**Protoporphyrinogen oxidase (PPOX), Felis catus**

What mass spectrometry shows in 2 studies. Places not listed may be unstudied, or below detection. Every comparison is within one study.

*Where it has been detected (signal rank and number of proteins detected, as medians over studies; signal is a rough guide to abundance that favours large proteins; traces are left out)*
- connective tissue [#400 of 1800 (1 study)]
- oocytes [#730 of 3200 (1 study)]
- skeletal muscle [#1000 of 2100 (1 study)]